**Vibrio cholerae tsf – Elongation factor Ts**

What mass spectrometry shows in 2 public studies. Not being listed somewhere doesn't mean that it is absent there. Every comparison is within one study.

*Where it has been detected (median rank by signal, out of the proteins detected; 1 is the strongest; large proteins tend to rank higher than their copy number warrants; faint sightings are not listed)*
• cultured cells — no. 15 of 2200 (1 study)

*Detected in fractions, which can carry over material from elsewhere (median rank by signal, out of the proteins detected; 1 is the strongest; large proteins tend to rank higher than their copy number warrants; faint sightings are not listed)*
• cultured cells, membranes — no. 400 of 1700 (1 study)

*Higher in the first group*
• luxO and hapR double knockout vs luxO knockout — Vibrio cholerae cells — 1.4× (n=4)

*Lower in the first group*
• rpoN knockout vs wild type — Vibrio cholerae cells — 1.5× (n=4)
• luxO knockout vs wild type — Vibrio cholerae cells — 1.4× (n=4)